Title: Os10g0577000 Os10g0577000 protein in Oryza sativa

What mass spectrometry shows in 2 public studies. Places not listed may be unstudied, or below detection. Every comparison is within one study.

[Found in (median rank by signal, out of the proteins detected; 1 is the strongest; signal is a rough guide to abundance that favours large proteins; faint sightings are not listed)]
seed | #3300 of 6000 (1 study)
leaf | #5200 of 7500 (1 study)

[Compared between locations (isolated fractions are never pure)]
seed vs leaf [Oryza sativa]: 2.5× higher (n=3)